== XP_020944974.1 (aspartyl/asparaginyl beta-hydroxylase isoform X1), Sus scrofa ==

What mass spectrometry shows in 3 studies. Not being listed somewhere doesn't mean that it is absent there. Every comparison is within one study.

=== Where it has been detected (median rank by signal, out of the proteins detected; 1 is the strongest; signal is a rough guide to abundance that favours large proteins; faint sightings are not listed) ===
• skeletal muscle	rank 780 of 1400 (1 study)
• skeletal muscle (thigh)	rank 900 of 1700 (1 study)
• skeletal muscle (upper arm)	rank 1000 of 1600 (1 study)
• muscle satellite cells	rank 1400 of 2700 (1 study)

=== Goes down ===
• satellite cells isolated from skeletal muscle of 3-day-old pigs and expanded in culture | differentiated vs proliferating, DMD | 1.8× (n=4)
• skeletal muscle of domestic pigs | DMD exon 52 deletion vs wild type, younger than 1 week | 1.8× (n=4)